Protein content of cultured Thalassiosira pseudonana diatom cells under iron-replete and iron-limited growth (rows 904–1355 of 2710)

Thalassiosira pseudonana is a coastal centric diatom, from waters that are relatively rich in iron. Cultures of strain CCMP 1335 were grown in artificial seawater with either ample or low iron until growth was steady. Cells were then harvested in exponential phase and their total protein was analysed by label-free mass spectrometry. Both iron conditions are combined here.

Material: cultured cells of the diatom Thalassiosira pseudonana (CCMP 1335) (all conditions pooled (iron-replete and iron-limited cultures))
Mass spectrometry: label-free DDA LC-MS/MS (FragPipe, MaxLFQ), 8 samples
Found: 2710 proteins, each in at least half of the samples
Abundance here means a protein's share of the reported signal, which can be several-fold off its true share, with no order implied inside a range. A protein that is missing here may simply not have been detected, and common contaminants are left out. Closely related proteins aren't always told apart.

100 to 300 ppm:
Symbol,Description
Cpx1,coproporphyrinogen oxidase
DDE,Diadinoxanthin de-epoxidase
NIR_1,Pyridine nucleotide-disulfide oxidoreductase domain-containing protein 1
PEPC1,phosphoenolpyruvate carboxylase
RL8,"RL8, ribosomal protein 8"
rpl5,Large ribosomal subunit protein uL5c
rps6,Small ribosomal subunit protein bS6c
TAL1_1,Transaldolase
THAPSDRAFT_1880,AMP-dependent synthetase/ligase domain-containing protein
THAPSDRAFT_22592,CBS domain-containing protein
THAPSDRAFT_24132,NADH:ubiquinone oxidoreductase-like 20kDa subunit domain-containing protein
THAPSDRAFT_24247,Uncharacterized protein
THAPSDRAFT_25033,Methionyl-trn synthetase
THAPSDRAFT_260953,Ornithine cyclodeaminase
THAPSDRAFT_262803,Syntaxin
THAPSDRAFT_264891,Glucosylceramidase
THAPSDRAFT_270280,Delta-aminolevulinic acid dehydratase
THAPSDRAFT_27208,Uncharacterized protein
THAPSDRAFT_31113,Uncharacterized protein
THAPSDRAFT_3119,Small VCP/p97-interacting protein
THAPSDRAFT_34265,peptidylprolyl isomerase
THAPSDRAFT_36108,Multifunctional methyltransferase subunit TRM112-like protein
THAPSDRAFT_3853,PH domain-containing protein
THAPSDRAFT_bd1806,Aminotransferase
THAPS_263298,chitin synthase
THAPS_269307,DUF3824 domain-containing protein
THAPS_7256,DUF7495 domain-containing protein

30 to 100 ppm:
Gene,Description
AAT1_2,Aspartate aminotransferase
AAT2,Aspartate aminotransferase
AK2,Adenosine kinase
ALATS2,Alanine--tRNA ligase
ALD2,Aldehyde dehydrogenase
ANS1,Asparagine synthase
ANX1,Annexin
APB1,Beta subunit of tetrameric clathrin adaptor complex AP1
ASL,Argininosuccinate lyase
BIP2,Luminal binding protein
CBL1,Cystathionine beta-lyase
Cdc37,Hsp90 chaperone protein kinase-targeting subunit
cdc48,Cell division cycle protein 48
cdc48-2,Cell division cycle protein 48
clpA,"Member of the clp superfamily, large regulatory subunit"
CLPB1,Uncharacterized protein
CLPP2,ATP-dependent Clp protease proteolytic subunit
COII,Cytochrome c oxidase subunit 2
COP1,Coatomer subunit alpha
COP2,Coatomer subunit beta
COP4,Coatomer subunit gamma
COP6,Coatomer subunit epsilon
CYN,Cyanate hydratase
CYP2,Cytochrome P450
DES7,Acyl-[acyl-carrier-protein] desaturase
DGD1,UDP-glucuronate decarboxylase
DGD2,UDP-glucuronate decarboxylase
DGD3,"Dtdp-glucose 4,6-dehydratase"
eIF6,Eukaryotic translation initiation factor 6
FCP_2,Uncharacterized protein
gammaCA,Gamma carbonic anhydrase
GBP1,Obg-like ATPase 1
GDH_2,Glutamate dehydrogenase
GGPS1,Geranylgeranyl pyrophosphate synthetase
glsF,Glutamate synthase
gltD,Glutamate synthase
HSP70_2,Heat shock protein
KAS3,3-oxoacyl-synthase
L7Ae,Ribonucloprotein
LSM4,U6 snRNA-associated Sm-like protein LSm4
MHMT1,Methionine synthase
nad11,NADH dehydrogenase subunit 11
nad9,NADH dehydrogenase subunit 9
NDK3,Nucleoside diphosphate kinase
NIR_2,Nitrite reductase-ferredoxin dependent
NTT3,"ADP,ATP carrier protein"
pab1,Poly-a binding protein
PEPC2,phosphoenolpyruvate carboxylase
PGAM1,Phosphoglycerate mutase
PGP,Phosphoglycolate phosphatase
Ppx1,Protoporphyrinogen oxidase
PSA1,Proteasome subunit alpha type
PSA4,Proteasome subunit alpha type
PSA6,26S proteasome subunit
PSB7,Proteasome subunit beta
PYK2,Pyruvate kinase
RM12,"RM12, ribosomal protein 12 mitochondrial large ribosomal subunit"
RP3A,"RP3A,-like protein to dna-directed RNA polymerase II third largest subunit"
RPI2,ribose-5-phosphate isomerase
rpl11,Large ribosomal subunit protein uL11c
rpl14,Large ribosomal subunit protein uL14c
rpl6,Large ribosomal subunit protein uL6c
RPN1,26S proteasome regulatory subunit RPN1 2
RPN11,26S proteasome regulatory subunit
RPN5,26S proteasome regulatory subunit rpn5
RPN9,26S proteasome regulatory subunit
rps12,Small ribosomal subunit protein uS12c
RPT2,26S proteasome ATPase regulatory subunit 4
RPT3,26S proteasome ATPase regulatory subunit
RS24,"RS24, ribosomal protein 24 40S small ribosomal subunit"
RS29,"RS29, ribosomal protein 29 40S small ribosomal subunit"
RT15,30S ribosomal protein S15
SCS2,Succinate--CoA ligase
SDH1,"Succinate dehydrogenase [ubiquinone] iron-sulfur subunit, mitochondrial"
SEC61-1,Protein translocase complex subunit
SPP1,Stromal processing peptidase
sufC,Iron-sulfur cluster formation ABC transporter
TCP1,T-complex protein 1 subunit gamma
THAOC_02488,Uncharacterized protein
THAOC_24909,Ubiquitin-like domain-containing protein
THAOC_34231,Plastid lipid-associated protein/fibrillin conserved domain-containing protein
THAPSDRAFT_10025,Sec13-related protein
THAPSDRAFT_10052,Uncharacterized protein
THAPSDRAFT_10088,Uncharacterized protein
THAPSDRAFT_10092,SET domain-containing protein
THAPSDRAFT_10189,PDZ domain-containing protein
THAPSDRAFT_1023,Plastid lipid-associated protein/fibrillin conserved domain-containing protein
THAPSDRAFT_10233,Amine oxidase domain-containing protein
THAPSDRAFT_10366,Uncharacterized protein
THAPSDRAFT_10378,Glucosamine/galactosamine-6-phosphate isomerase domain-containing protein
THAPSDRAFT_105,Eukaryotic translation initiation factor 2 alpha subunit
THAPSDRAFT_11268,Uncharacterized protein
THAPSDRAFT_11337,Uncharacterized protein
THAPSDRAFT_11394,PA14 domain-containing protein
THAPSDRAFT_11460,Uncharacterized protein
THAPSDRAFT_11492,Uncharacterized protein
THAPSDRAFT_11506,Plastid division protein FtsZ
THAPSDRAFT_11508,Prefoldin subunit 6
THAPSDRAFT_11654,Uncharacterized protein
THAPSDRAFT_12035,Vesicle transport v-SNARE N-terminal domain-containing protein
THAPSDRAFT_12049,VOC domain-containing protein
THAPSDRAFT_1254,Chalcone isomerase domain-containing protein
THAPSDRAFT_14140,Thioredoxin domain-containing protein
THAPSDRAFT_1464,Uncharacterized protein
THAPSDRAFT_1539,Uncharacterized protein
THAPSDRAFT_16193,Protease
THAPSDRAFT_1649,Uncharacterized protein
THAPSDRAFT_17006,Mitochondrial import inner membrane translocase subunit TIM50
THAPSDRAFT_18220,Uncharacterized protein
THAPSDRAFT_1827,Uncharacterized protein
THAPSDRAFT_18613,ATP-dependent Clp protease proteolytic subunit
THAPSDRAFT_1888,Uncharacterized protein
THAPSDRAFT_19311,"6,7-dimethyl-8-ribityllumazine synthase"
THAPSDRAFT_20421,RRM domain-containing protein
THAPSDRAFT_20607,Chorismate synthase
THAPSDRAFT_20613,Diaminopimelate decarboxylase
THAPSDRAFT_20629,YCII-related domain-containing protein
THAPSDRAFT_2063,SET domain-containing protein
THAPSDRAFT_20637,TNase-like domain-containing protein
THAPSDRAFT_20740,Uncharacterized protein
THAPSDRAFT_20786,SCP domain-containing protein
THAPSDRAFT_20843,STI1 domain-containing protein
THAPSDRAFT_20866,Uncharacterized protein
THAPSDRAFT_20893,Uncharacterized protein
THAPSDRAFT_20928,2-isopropylmalate synthase
THAPSDRAFT_21033,Lipoyl-binding domain-containing protein
THAPSDRAFT_21042,Uncharacterized protein
THAPSDRAFT_21060,MSP domain-containing protein
THAPSDRAFT_21210,Uncharacterized protein
THAPSDRAFT_21249,HPt domain-containing protein
THAPSDRAFT_21258,AAA+ ATPase domain-containing protein
THAPSDRAFT_21263,SET domain-containing protein
THAPSDRAFT_21327,Transmembrane protein
THAPSDRAFT_21363,Ribosomal protein S24/S35 mitochondrial conserved domain-containing protein
THAPSDRAFT_21370,RCC1-like domain-containing protein
THAPSDRAFT_21376,HIG1 domain-containing protein
THAPSDRAFT_21444,Phospholipid scramblase
THAPSDRAFT_21519,Rubisco accumulation factor 1 C-terminal domain-containing protein
THAPSDRAFT_21544,Uncharacterized protein
THAPSDRAFT_21568,BZIP domain-containing protein
THAPSDRAFT_21600,Mesencephalic astrocyte-derived neurotrophic factor homolog
THAPSDRAFT_21636,Uncharacterized protein
THAPSDRAFT_21654,Uncharacterized protein
THAPSDRAFT_21686,Prefoldin subunit 2
THAPSDRAFT_21689,PPIase cyclophilin-type domain-containing protein
THAPSDRAFT_21723,J domain-containing protein
THAPSDRAFT_21734,J domain-containing protein
THAPSDRAFT_22075,Uncharacterized protein
THAPSDRAFT_22118,Casein kinase-like protein
THAPSDRAFT_22120,N-acetyltransferase domain-containing protein
THAPSDRAFT_22127,Uncharacterized protein
THAPSDRAFT_22162,Uncharacterized protein
THAPSDRAFT_22170,Eukaryotic translation initiation factor 3 subunit M
THAPSDRAFT_22220,Spondin domain-containing protein
THAPSDRAFT_22240,Eukaryotic peptide chain release factor subunit 1
THAPSDRAFT_22292,UVR domain-containing protein
THAPSDRAFT_22368,Cytosolic Fe-S cluster assembly factor NUBP1 homolog
THAPSDRAFT_22383,Uncharacterized protein
THAPSDRAFT_22599,Uncharacterized protein
THAPSDRAFT_22623,WW domain-containing protein
THAPSDRAFT_22635,SAR DNA-binding protein
THAPSDRAFT_22650,Uncharacterized protein
THAPSDRAFT_2270,Plastid lipid-associated protein/fibrillin conserved domain-containing protein
THAPSDRAFT_22725,SAP domain-containing protein
THAPSDRAFT_22771,RING-type domain-containing protein
THAPSDRAFT_22810,Uncharacterized protein
THAPSDRAFT_22842,Succinate dehydrogenase [ubiquinone] cytochrome b small subunit
THAPSDRAFT_22861,Uncharacterized protein
THAPSDRAFT_22890,Endoplasmic reticulum oxidoreductin 1
THAPSDRAFT_22940,Uncharacterized protein
THAPSDRAFT_23066,Uncharacterized protein
THAPSDRAFT_23159,Uncharacterized protein
THAPSDRAFT_23216,Uncharacterized protein
THAPSDRAFT_2325,Methyltransferase type 11 domain-containing protein
THAPSDRAFT_23275,Pyrroline-5-carboxylate reductase
THAPSDRAFT_2328,Uncharacterized protein
THAPSDRAFT_23310,Uncharacterized protein
THAPSDRAFT_2352,Adaptor protein ClpS core domain-containing protein
THAPSDRAFT_23657,Globin family profile domain-containing protein
THAPSDRAFT_23697,J domain-containing protein
THAPSDRAFT_23725,Rubisco LSMT substrate-binding domain-containing protein
THAPSDRAFT_23755,PDZ domain-containing protein
THAPSDRAFT_23778,Uncharacterized protein
THAPSDRAFT_23800,Uncharacterized protein
THAPSDRAFT_23829,PH domain-containing protein
THAPSDRAFT_23894,Circumsporozoite protein
THAPSDRAFT_23933,Uncharacterized protein
THAPSDRAFT_24087,SD-repeat containing protein B domain-containing protein
THAPSDRAFT_24163,Phenylalanyl-tRNA synthetase
THAPSDRAFT_24220,Uncharacterized protein
THAPSDRAFT_24245,Uncharacterized protein
THAPSDRAFT_24293,Pherophorin domain-containing protein
THAPSDRAFT_24328,Ion transport domain-containing protein
THAPSDRAFT_24491,Uncharacterized protein
THAPSDRAFT_24523,Chitin-binding type-2 domain-containing protein
THAPSDRAFT_24550,W2 domain-containing protein
THAPSDRAFT_2467,t-SNARE coiled-coil homology domain-containing protein
THAPSDRAFT_24746,Cyclodeaminase/cyclohydrolase domain-containing protein
THAPSDRAFT_24818,PA14 domain-containing protein
THAPSDRAFT_24832,"Zeta-carotene desaturase, chloroplastic/chromoplastic"
THAPSDRAFT_24880,Uncharacterized protein
THAPSDRAFT_25024,SEP domain-containing protein
THAPSDRAFT_25077,SUN domain-containing protein
THAPSDRAFT_25128,Thioredoxin domain-containing protein
THAPSDRAFT_25142,SWIRM domain-containing protein
THAPSDRAFT_25160,WW domain-containing protein
THAPSDRAFT_25225,Defective in cullin neddylation protein
THAPSDRAFT_25261,TATA element modulatory factor 1 TATA binding domain-containing protein
THAPSDRAFT_25299,Nitrate reductase
THAPSDRAFT_25465,Glutathione transferase
THAPSDRAFT_25508,SEC63 domain-containing protein
THAPSDRAFT_25663,Uncharacterized protein
THAPSDRAFT_25679,Calmodulin
THAPSDRAFT_25735,Copper transporter
THAPSDRAFT_25744,Uncharacterized protein
THAPSDRAFT_25796,BRCT domain-containing protein
THAPSDRAFT_25808,Mitochondrial carrier protein
THAPSDRAFT_25897,SD-repeat containing protein B domain-containing protein
THAPSDRAFT_25960,phenylalanine--tRNA ligase
THAPSDRAFT_260762,FAS1 domain-containing protein
THAPSDRAFT_260862,GrpE protein homolog
THAPSDRAFT_261327,Uncharacterized protein
THAPSDRAFT_261390,Zeaxanthin epoxidase
THAPSDRAFT_262091,"Eukaryotic translation initiation factor 3, subunit 10"
THAPSDRAFT_262674,Uncharacterized protein
THAPSDRAFT_263365,Protein phosphatase
THAPSDRAFT_26383,60S ribosomal protein L37a
THAPSDRAFT_26398,Ubiquitin carboxyl-terminal hydrolase
THAPSDRAFT_264157,CBS domain-containing protein
THAPSDRAFT_264164,Tom40-like protein
THAPSDRAFT_26418,signal peptidase I
THAPSDRAFT_264361,Aminopeptidase aminopeptidase-like protein
THAPSDRAFT_264717,Aspartoacylase
THAPSDRAFT_264925,Flavodoxin-like domain-containing protein
THAPSDRAFT_26548,Inositol 2-dehydrogenase
THAPSDRAFT_26686,EIF3i
THAPSDRAFT_2669,3-hydroxyisobutyrate dehydrogenase
THAPSDRAFT_267922,Proteasome subunit beta
THAPSDRAFT_268324,Chloroplast membrane protein
THAPSDRAFT_268552,Shikimate dehydrogenase (NADP(+))
THAPSDRAFT_268775,Transmembrane 9 superfamily member
THAPSDRAFT_268970,phosphoglycerate dehydrogenase
THAPSDRAFT_269113,Peptidase M3A/M3B catalytic domain-containing protein
THAPSDRAFT_269541,Peptidase of the M20/M25/M40 family
THAPSDRAFT_269714,ATP sulfurylase
THAPSDRAFT_269901,Spermidine synthase
THAPSDRAFT_270023,Nuclear distribution protein
THAPSDRAFT_2702,PPIase cyclophilin-type domain-containing protein
THAPSDRAFT_270296,Glutaredoxin domain-containing protein
THAPSDRAFT_270316,"Divinyl chlorophyllide a 8-vinyl-reductase, chloroplastic"
THAPSDRAFT_270370,FAD-binding domain-containing protein
THAPSDRAFT_270379,shikimate kinase
THAPSDRAFT_27550,Methylenetetrahydrofolate dehydrogenase
THAPSDRAFT_27557,ABC transporter
THAPSDRAFT_2770,PsbP C-terminal domain-containing protein
THAPSDRAFT_27836,chitin synthase
THAPSDRAFT_28028,PCI domain-containing protein
THAPSDRAFT_2826,Prolyl 4-hydroxylase alpha subunit domain-containing protein
THAPSDRAFT_28317,Deoxyuridine 5'-triphosphate nucleotidohydrolase
THAPSDRAFT_28330,Probable bifunctional purine synthesis protein
THAPSDRAFT_28441,Eukaryotic translation initiation factor 3 subunit 8
THAPSDRAFT_28635,Flavodoxin-like domain-containing protein
THAPSDRAFT_28795,L domain-like protein
THAPSDRAFT_29217,Ribosomal protein L7Ae/L30e/S12e/Gadd45 domain-containing protein
THAPSDRAFT_29232,Lysine--tRNA ligase
THAPSDRAFT_2973,Uncharacterized protein
THAPSDRAFT_29789,Thioredoxin domain-containing protein
THAPSDRAFT_29861,Glutamine amidotransferase type-2 domain-containing protein
THAPSDRAFT_2988,Uncharacterized protein
THAPSDRAFT_3018,Phosphoserine transaminase
THAPSDRAFT_30301,phosphoribosylformylglycinamidine synthase
THAPSDRAFT_3057,Carbamate kinase
THAPSDRAFT_30683,Proteasome subunit alpha type 2
THAPSDRAFT_31006,Light-repressed protein a
THAPSDRAFT_31037,RNA helicase
THAPSDRAFT_3105,GH16 domain-containing protein
THAPSDRAFT_31064,Ubiquitin-like domain-containing protein
THAPSDRAFT_31247,Apyrase
THAPSDRAFT_31276,Phosphatidylinositol-4-phosphate 5-kinase
THAPSDRAFT_31510,FeS cluster biogenesis domain-containing protein
THAPSDRAFT_31516,Nop domain-containing protein
THAPSDRAFT_31862,PPM-type phosphatase domain-containing protein
THAPSDRAFT_32223,At-like rab-type small G protein
THAPSDRAFT_32503,Letm1 RBD domain-containing protein
THAPSDRAFT_3299,Uncharacterized protein
THAPSDRAFT_3300,Methyltransferase domain-containing protein
THAPSDRAFT_33000,formate--tetrahydrofolate ligase
THAPSDRAFT_3308,Uncharacterized protein
THAPSDRAFT_3323,Uncharacterized protein
THAPSDRAFT_3326,TauD/TfdA-like domain-containing protein
THAPSDRAFT_33432,CCT-beta
THAPSDRAFT_33653,GrpE protein homolog
THAPSDRAFT_33851,RBR-type E3 ubiquitin transferase
THAPSDRAFT_33855,peptidylprolyl isomerase
THAPSDRAFT_33937,NADH-cytochrome b5 reductase
THAPSDRAFT_34018,PCI domain-containing protein
THAPSDRAFT_34044,DNA-binding protein
THAPSDRAFT_34303,Translation elongation factor-1-alpha
THAPSDRAFT_3435,Peptidyl-prolyl cis-trans isomerase
THAPSDRAFT_3448,guanylate kinase
THAPSDRAFT_34507,PPM-type phosphatase domain-containing protein
THAPSDRAFT_34592,ferredoxin--NADP(+) reductase
THAPSDRAFT_34742,Peptidyl-prolyl cis-trans isomerase
THAPSDRAFT_3575,Vesicle-fusing ATPase
THAPSDRAFT_35871,D-isomer specific 2-hydroxyacid dehydrogenase NAD-binding domain-containing protein
THAPSDRAFT_3588,Uncharacterized protein
THAPSDRAFT_35896,Methylthioribose-1-phosphate isomerase
THAPSDRAFT_3607,GCK domain-containing protein
THAPSDRAFT_3622,2-C-methyl-D-erythritol 4-phosphate cytidylyltransferase
THAPSDRAFT_36297,Peptidase A1 domain-containing protein
THAPSDRAFT_36459,Methylthioadenosine/S-adenosyl homocysteine nucleosidase
THAPSDRAFT_36576,Tr-type G domain-containing protein
THAPSDRAFT_36788,inositol-3-phosphate synthase
THAPSDRAFT_36971,dihydrolipoyllysine-residue succinyltransferase
THAPSDRAFT_37083,DnaJ protein
THAPSDRAFT_37187,Eukaryotic translation initiation factor 3 subunit B
THAPSDRAFT_37240,U2A'/phosphoprotein 32 family A C-terminal domain-containing protein
THAPSDRAFT_37294,ABC1 atypical kinase-like domain-containing protein
THAPSDRAFT_37409,VWFA domain-containing protein
THAPSDRAFT_37838,Carboxypeptidase
THAPSDRAFT_38221,DUF304 domain-containing protein
THAPSDRAFT_38360,Peptidase C1A papain C-terminal domain-containing protein
THAPSDRAFT_38672,Uncharacterized protein
THAPSDRAFT_3870,NADH:ubiquinone oxidoreductase intermediate-associated protein 30 domain-containing protein
THAPSDRAFT_38780,Uncharacterized protein
THAPSDRAFT_38807,2-dehydro-3-deoxyphosphogluconate aldolase
THAPSDRAFT_38909,glutamate--tRNA ligase
THAPSDRAFT_38924,tRNA-binding domain-containing protein
THAPSDRAFT_38957,2-oxoacid dehydrogenase acyltransferase catalytic domain-containing protein
THAPSDRAFT_39173,V-type h-atpase subunit
THAPSDRAFT_3953,Uncharacterized protein
THAPSDRAFT_39710,OBG-type G domain-containing protein
THAPSDRAFT_39767,Parahox neighbor
THAPSDRAFT_39936,Serine/threonine-protein phosphatase
THAPSDRAFT_40034,threonine--tRNA ligase
THAPSDRAFT_40097,GOLD domain-containing protein
THAPSDRAFT_40223,GMP synthase [glutamine-hydrolyzing]
THAPSDRAFT_40798,Eukaryotic translation initiation factor 4E
THAPSDRAFT_41025,Histone deacetylase
THAPSDRAFT_41122,Eukaryotic translation initiation factor 3 subunit H
THAPSDRAFT_41178,ATP phosphoribosyltransferase
THAPSDRAFT_4184,Integrin alpha beta-propellor repeat protein
THAPSDRAFT_42000,Tyrosine--tRNA ligase
THAPSDRAFT_42213,arginine--tRNA ligase
THAPSDRAFT_42326,UDP-sugar pyrophosphorylase
THAPSDRAFT_42971,valine--tRNA ligase
THAPSDRAFT_4306,Uncharacterized protein
THAPSDRAFT_4363,Uncharacterized protein
THAPSDRAFT_4385,Uncharacterized protein
THAPSDRAFT_4535,t-SNARE coiled-coil homology domain-containing protein
THAPSDRAFT_4946,Uncharacterized protein
THAPSDRAFT_5063,STI1 domain-containing protein
THAPSDRAFT_508,Uncharacterized protein
THAPSDRAFT_5322,Uncharacterized protein
THAPSDRAFT_5785,Uncharacterized protein
THAPSDRAFT_5931,CCT domain-containing protein
THAPSDRAFT_5944,Uncharacterized protein
THAPSDRAFT_6090,Phospholipase/carboxylesterase/thioesterase domain-containing protein
THAPSDRAFT_6093,Uncharacterized protein
THAPSDRAFT_6138,Uncharacterized protein
THAPSDRAFT_6203,Uncharacterized protein
THAPSDRAFT_6332,Uncharacterized protein
THAPSDRAFT_6375,Ubiquitin-like domain-containing protein
THAPSDRAFT_6480,Fe2OG dioxygenase domain-containing protein
THAPSDRAFT_6551,Methyltransferase domain-containing protein
THAPSDRAFT_719,uroporphyrinogen decarboxylase
THAPSDRAFT_7678,NnrU domain-containing protein
THAPSDRAFT_7704,Rhodanese domain-containing protein
THAPSDRAFT_7859,Transmembrane protein
THAPSDRAFT_7874,Uncharacterized protein
THAPSDRAFT_7887,Uncharacterized protein
THAPSDRAFT_8004,Phytase-like domain-containing protein
THAPSDRAFT_8014,Uncharacterized protein
THAPSDRAFT_8073,TauD/TfdA-like domain-containing protein
THAPSDRAFT_8110,Uncharacterized protein
THAPSDRAFT_8409,MARVEL domain-containing protein
THAPSDRAFT_8426,Mitochondrial carrier protein
THAPSDRAFT_866,ATP-dependent Clp protease proteolytic subunit
THAPSDRAFT_874,Uncharacterized protein
THAPSDRAFT_8806,Uncharacterized protein
THAPSDRAFT_9323,Uncharacterized protein
THAPSDRAFT_9442,Fibrillarin
THAPSDRAFT_9503,GRIP domain-containing protein
THAPSDRAFT_9764,L domain-like protein
THAPSDRAFT_9852,Signal peptidase complex subunit 3
THAPSDRAFT_9855,Methyltransferase type 11 domain-containing protein
THAPSDRAFT_9943,Uncharacterized protein
THAPSDRAFT_bd1755,Uncharacterized protein
THAPSDRAFT_bd1821,SCP domain-containing protein
THAPSDRAFT_bd298,ABM domain-containing protein
THAPSDRAFT_bd718,GST N-terminal domain-containing protein
THAPSDRAFT_bd729,Uncharacterized protein
THAPS_10871,Uncharacterized protein
THAPS_10882,Transmembrane protein
THAPS_10969,Uncharacterized protein
THAPS_10997,Uncharacterized protein
THAPS_16746,Mitochondrial carrier protein
THAPS_23343,SAM domain-containing protein
THAPS_23386,LsmAD domain-containing protein
THAPS_23410,FHA domain-containing protein
THAPS_23414,Uncharacterized protein
THAPS_23510,Uncharacterized protein
THAPS_23527,Prefoldin subunit 4
THAPS_23534,Uncharacterized protein
THAPS_263181,Chloroplast protein Cpn21 in A-like protein
THAPS_263200,monogalactosyldiacylglycerol synthase
THAPS_263321,AB hydrolase-1 domain-containing protein
THAPS_269232,EF containing protein
THAPS_269937,Aminopeptidase
THAPS_29049,Bacterial protein translation initiation factor 2
THAPS_29053,V-type proton ATPase subunit C
THAPS_35409,Cytochrome C peroxidase
THAPS_35682,Prefoldin subunit 5
THAPS_41314,Electron transfer flavoprotein subunit beta
THAPS_6672,Uncharacterized protein
THAPS_6781,very-long-chain (3R)-3-hydroxyacyl-CoA dehydratase
THAPS_6809,Adaptor protein ClpS core domain-containing protein
THAPS_7043,Hyphally-regulated cell wall protein N-terminal domain-containing protein
THAPS_7160,Uncharacterized protein
THAPS_7280,Uncharacterized protein
THAPS_797,Peptidyl-prolyl cis-trans isomerase
TpAQP2,Aquaporin
TRX3,Thioredoxin
URE,Urease
UroD2,Uroporphyrinogen decarboxylase